Danio rerio hspb8 Heat shock protein beta-8

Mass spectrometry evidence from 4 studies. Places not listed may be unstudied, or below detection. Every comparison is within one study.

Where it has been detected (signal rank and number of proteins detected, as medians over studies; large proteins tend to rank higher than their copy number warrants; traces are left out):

  PAC2 cells | rank 1500 of 6400 (1 study)
  ventricle | rank 2600 of 5000 (1 study)
  larval trunk | rank 2900 of 5700 (1 study)
  atrium | rank 2800 of 5300 (1 study)
  liver | rank 3100 of 5200 (1 study)

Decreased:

  day 14 (stationary phase) vs day 8 (exponential phase) — zebrafish PAC2 embryonic cell line cultured cells — 1.6× (n=4)
  day 28 (late stationary phase) vs day 4 (early exponential phase) — zebrafish PAC2 embryonic cell line cultured cells — 1.5× (n=3)
  day 18 (early stationary phase) vs day 7 (mid-exponential phase) — zebrafish PAC2 embryonic cell line cultured cells — 1.6× (n=3)